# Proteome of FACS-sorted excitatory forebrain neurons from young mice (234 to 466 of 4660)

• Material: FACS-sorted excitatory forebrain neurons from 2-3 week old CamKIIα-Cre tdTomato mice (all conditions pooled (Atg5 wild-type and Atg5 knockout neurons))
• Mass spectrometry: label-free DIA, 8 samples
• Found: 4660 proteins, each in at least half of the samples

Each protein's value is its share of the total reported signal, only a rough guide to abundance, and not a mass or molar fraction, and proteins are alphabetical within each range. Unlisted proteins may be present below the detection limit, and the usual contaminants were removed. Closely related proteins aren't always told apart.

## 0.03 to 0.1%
gene	protein name
Abat	4-aminobutyrate aminotransferase, mitochondrial
Abhd12	Lysophosphatidylserine lipase ABHD12
Acat1	Acetyl-CoA acetyltransferase, mitochondrial
Acot7	Cytosolic acyl coenzyme A thioester hydrolase
Actr2	Actin-related protein 2
Alyref	THO complex subunit 4
Ap2a1	AP-2 complex subunit alpha-1
Ap2b1	AP-2 complex subunit beta
Ap2m1	AP-2 complex subunit mu
Apex1	DNA repair nuclease/redox regulator APEX1
Api5	Apoptosis inhibitor 5
Apmap	Adipocyte plasma membrane-associated protein
Arhgdia	Rho GDP-dissociation inhibitor 1
Arl8a/Arl8b	ADP-ribosylation factor-like protein 8A
Arpc1a	Actin-related protein 2/3 complex subunit 1A
Arpc2	Actin-related protein 2/3 complex subunit 2
Arpc4	Actin-related protein 2/3 complex subunit 4
Arsb	Arylsulfatase B
Atp1a1	Sodium/potassium-transporting ATPase subunit alpha-1
Atp1a3	Sodium/potassium-transporting ATPase subunit alpha-3
Atp5mf	ATP synthase F(0) complex subunit f, mitochondrial
Atp5po	ATP synthase peripheral stalk subunit OSCP, mitochondrial
Atp6v1e1	V-type proton ATPase subunit E 1
Bclaf1	Bcl-2-associated transcription factor 1
Bri3bp	BRI3-binding protein
Btf3l4	Transcription factor BTF3 homolog 4
Bub3	Mitotic checkpoint protein BUB3
Camk4	Calcium/calmodulin-dependent protein kinase type IV
Camkv	CaM kinase-like vesicle-associated protein
Caprin1	Caprin-1
Cbr1	Carbonyl reductase [NADPH] 1
Cbx3	Chromobox protein homolog 3
Ccar2	Cell cycle and apoptosis regulator protein 2
Ccsap	Centriole, cilia and spindle-associated protein
Cct2	T-complex protein 1 subunit beta
Cct3	T-complex protein 1 subunit gamma
Cct4	T-complex protein 1 subunit delta
Cct5	T-complex protein 1 subunit epsilon
Cct6a	T-complex protein 1 subunit zeta
Cct7	T-complex protein 1 subunit eta
Ckap4	Cytoskeleton-associated protein 4
Copa	Coatomer subunit alpha
Copb1	Coatomer subunit beta
Coro1a	Coronin-1A
Cotl1	Coactosin-like protein
Cpsf6	Cleavage and polyadenylation specificity factor subunit 6
Ctsd	Cathepsin D
Cyc1	Cytochrome c1, heme protein, mitochondrial
Dars1	Aspartate--tRNA ligase, cytoplasmic
Dazap1	DAZ-associated protein 1
Ddost	Dolichyl-diphosphooligosaccharide--protein glycosyltransferase 48 kDa subunit
Ddx17	Probable ATP-dependent RNA helicase DDX17
Ddx39b	Spliceosome RNA helicase Ddx39b
Ddx3y/Ddx3x	ATP-dependent RNA helicase DDX3Y
Dlst	Dihydrolipoyllysine-residue succinyltransferase component of 2-oxoglutarate dehydrogenase complex, mitochondrial
Dnaja2	DnaJ homolog subfamily A member 2
Dnajb11	DnaJ homolog subfamily B member 11
Dpysl3	Dihydropyrimidinase-related protein 3
Dpysl5	Dihydropyrimidinase-related protein 5
Dstn	Destrin
Dtd1	D-aminoacyl-tRNA deacylase 1
Eef1b	Elongation factor 1-beta
Eef1d	Elongation factor 1-delta
Eef2	Elongation factor 2
Eftud2	116 kDa U5 small nuclear ribonucleoprotein component
Eif2s1	Eukaryotic translation initiation factor 2 subunit 1
Eif4a1	Eukaryotic initiation factor 4A-I
Eif4h	Eukaryotic translation initiation factor 4H
Elavl2/Elavl3/Elavl4	ELAV-like protein 2
Elavl3	ELAV-like protein 3
Elavl4	ELAV-like protein 4
Eno2	Gamma-enolase
Eprs1	Bifunctional glutamate/proline--tRNA ligase
Ergic1	Endoplasmic reticulum-Golgi intermediate compartment protein 1
Erp44	Endoplasmic reticulum resident protein 44
Fabp5	Fatty acid-binding protein 5
Fam98b	Protein FAM98B
Farsb	Phenylalanine--tRNA ligase beta subunit
Fbl	rRNA 2'-O-methyltransferase fibrillarin
Fh	Fumarate hydratase, mitochondrial
Fkbp3	Peptidyl-prolyl cis-trans isomerase FKBP3
Fscn1	Fascin
Ganab	Neutral alpha-glucosidase AB
Gda	Guanine deaminase
Glg1	Golgi apparatus protein 1
Gls	Glutaminase kidney isoform, mitochondrial
Gnb1/Gnb2	Guanine nucleotide-binding protein G(I)/G(S)/G(T) subunit beta-1
Hacd3	Very-long-chain (3R)-3-hydroxyacyl-CoA dehydratase 3
Hdgf	Hepatoma-derived growth factor
Hmga1	High mobility group protein HMG-I/HMG-Y
Hmgb3	High mobility group protein B3
Hnrnph2	Heterogeneous nuclear ribonucleoprotein H2
Hnrnpul1	Heterogeneous nuclear ribonucleoprotein U-like protein 1
Hspa4	Heat shock 70 kDa protein 4
Hspa9	Stress-70 protein, mitochondrial
Hspd1	60 kDa heat shock protein, mitochondrial
Htatsf1	17S U2 SnRNP complex component HTATSF1
Hyou1	Hypoxia up-regulated protein 1
Idh3a	Isocitrate dehydrogenase [NAD] subunit alpha, mitochondrial
Idh3g	Isocitrate dehydrogenase [NAD] subunit gamma 1, mitochondrial
Ilf2	Interleukin enhancer-binding factor 2
Ilf3	Interleukin enhancer-binding factor 3
Immt	MICOS complex subunit Mic60
Kars1	Lysine--tRNA ligase
Kpnb1	Importin subunit beta-1
Lman1	Protein ERGIC-53
Lmnb2	Lamin-B2
M6pr	Cation-dependent mannose-6-phosphate receptor
Macroh2a2	Core histone macro-H2A.2
Map1a	Microtubule-associated protein 1A
Map1b	Microtubule-associated protein 1B
Map1lc3a/Map1lc3b	Microtubule-associated protein 1 light chain 3 alpha
Mapk1	Mitogen-activated protein kinase 1
Mapt	Microtubule-associated protein tau
Mecp2	Methyl-CpG-binding protein 2
Mlf2	Myeloid leukemia factor 2
Mtco2	Cytochrome c oxidase subunit 2
Napa	Alpha-soluble NSF attachment protein
Napb	Beta-soluble NSF attachment protein
Ncdn	Neurochondrin
Nceh1	Neutral cholesterol ester hydrolase 1
Ncln	BOS complex subunit NCLN
Ncoa5	Nuclear receptor coactivator 5
Ndufa10	NADH dehydrogenase [ubiquinone] 1 alpha subcomplex subunit 10, mitochondrial
Ndufb10	NADH dehydrogenase [ubiquinone] 1 beta subcomplex subunit 10
Ndufs1	NADH-ubiquinone oxidoreductase 75 kDa subunit, mitochondrial
Ndufs2	NADH dehydrogenase [ubiquinone] iron-sulfur protein 2, mitochondrial
Nfic/Nfix/Nfib/…	Nuclear factor 1 C-type
Nipsnap1	Protein NipSnap homolog 1
Nomo1	BOS complex subunit NOMO1
Nop56	Nucleolar protein 56
Nptn	Neuroplastin
Nucks1	Nuclear ubiquitous casein and cyclin-dependent kinase substrate 1
Nudt3	Diphosphoinositol polyphosphate phosphohydrolase 1
Nup85	Nuclear pore complex protein Nup85
Ogdh	2-oxoglutarate dehydrogenase complex component E1
Otub1	Ubiquitin thioesterase OTUB1
Pcbp1	Poly(rC)-binding protein 1
Pfkm	ATP-dependent 6-phosphofructokinase, muscle type
Phb2	Prohibitin-2
Phyhip	Phytanoyl-CoA hydroxylase-interacting protein
Plcb1	1-phosphatidylinositol 4,5-bisphosphate phosphodiesterase beta-1
Ppia	Peptidyl-prolyl cis-trans isomerase A
Ppp1ca/Ppp1cb/Ppp1cc	Serine/threonine-protein phosphatase PP1-alpha catalytic subunit
Prdx1	Peroxiredoxin-1
Prkaca/Prkacb	cAMP-dependent protein kinase catalytic subunit alpha
Prkcsh	Glucosidase 2 subunit beta
Prmt1	Protein arginine N-methyltransferase 1
Prpf19	Pre-mRNA-processing factor 19
Prpf8	Pre-mRNA-processing-splicing factor 8
Psd3	PH and SEC7 domain-containing protein 3
Psma1	Proteasome subunit alpha type-1
Psma4	Proteasome subunit alpha type-4
Psma6	Proteasome subunit alpha type-6
Psma7	Proteasome subunit alpha type-7
Psmb1	Proteasome subunit beta type-1
Psmc1	26S proteasome regulatory subunit 4
Psmc5	26S proteasome regulatory subunit 8
Psmd12	26S proteasome non-ATPase regulatory subunit 12
Puf60	Poly(U)-binding-splicing factor PUF60
Qdpr	Dihydropteridine reductase
Rab11b	Ras-related protein Rab-11B
Rab2a/Rab2b	Ras-related protein Rab-2A
Rab6a	Ras-related protein Rab-6A
Rab7a	Ras-related protein Rab-7a
Rac1	Ras-related C3 botulinum toxin substrate 1
Raly	RNA-binding protein Raly
Rbbp4/Rbbp7	Histone-binding protein RBBP4
Rbm8a	RNA-binding protein 8A
Rhoa	Transforming protein RhoA
Rnmt	mRNA cap guanine-N(7) methyltransferase
Rnps1	RNA-binding protein with serine-rich domain 1
Rpl10	Large ribosomal subunit protein uL16
Rpl18	Large ribosomal subunit protein eL18
Rpl19	Large ribosomal subunit protein eL19
Rpl21	Large ribosomal subunit protein eL21
Rpl23	Large ribosomal subunit protein uL14
Rpl27a	Large ribosomal subunit protein uL15
Rpl28	Large ribosomal subunit protein eL28
Rpl30	Large ribosomal subunit protein eL30
Rpl34	Large ribosomal subunit protein eL34
Rpn2	Dolichyl-diphosphooligosaccharide--protein glycosyltransferase subunit 2
Rps10	Small ribosomal subunit protein eS10
Rps2	Small ribosomal subunit protein uS5
Rps23	Small ribosomal subunit protein uS12
Rps24	Small ribosomal subunit protein eS24
Rps27	Small ribosomal subunit protein eS27
Rps5	Small ribosomal subunit protein uS7
Rps8	Small ribosomal subunit protein eS8
Rpsa	Small ribosomal subunit protein uS2
Rtn1	Reticulon-1
Rtn3	Reticulon-3
RTRAF	RNA transcription, translation and transport factor protein
Safb	Scaffold attachment factor B1
Sdha	Succinate dehydrogenase [ubiquinone] flavoprotein subunit, mitochondrial
Sdhb	Succinate dehydrogenase [ubiquinone] iron-sulfur subunit, mitochondrial
Serbp1	SERPINE1 mRNA-binding protein 1
Sf3b3	Splicing factor 3B subunit 3
Sfxn3	Sideroflexin-3
Sh3gl1/Sh3gl2	Endophilin-A2
Slc1a2	Excitatory amino acid transporter 2
Slc25a11	Mitochondrial 2-oxoglutarate/malate carrier protein
Slc25a12	Electrogenic aspartate/glutamate antiporter SLC25A12, mitochondrial
Slc25a22	Mitochondrial glutamate carrier 1
Smarcc1/Smarcc2	SWI/SNF complex subunit SMARCC1
Snrnp200	U5 small nuclear ribonucleoprotein 200 kDa helicase
Snrnp70	U1 small nuclear ribonucleoprotein 70 kDa
Snrpa	U1 small nuclear ribonucleoprotein A
Snrpd1	Small nuclear ribonucleoprotein Sm D1
Sptan1	Spectrin alpha chain, non-erythrocytic 1
Srsf4	Serine/arginine-rich splicing factor 4
Srsf5	Serine/arginine-rich splicing factor 5
Ssr1	Translocon-associated protein subunit alpha
Stip1	Stress-induced-phosphoprotein 1
Sucla2	Succinate--CoA ligase [ADP-forming] subunit beta, mitochondrial
Syp	Synaptophysin
Tcp1	T-complex protein 1 subunit alpha
Tecr	Very-long-chain enoyl-CoA reductase
Thy1	Thy-1 membrane glycoprotein
Tm9sf4	Transmembrane 9 superfamily member 4
Tmx4	Thioredoxin-related transmembrane protein 4
Top1	DNA topoisomerase 1
Tpi1	Triosephosphate isomerase
Tufm	Elongation factor Tu, mitochondrial
Uba2	SUMO-activating enzyme subunit 2
Ubtf	Nucleolar transcription factor 1
Usp5	Ubiquitin carboxyl-terminal hydrolase 5
Vdac3	Non-selective voltage-gated ion channel VDAC3
Vsnl1	Visinin-like protein 1
Wdr1	WD repeat-containing protein 1
Wdr82	WD repeat-containing protein 82
Zfr	Zinc finger RNA-binding protein
Znf207	BUB3-interacting and GLEBS motif-containing protein ZNF207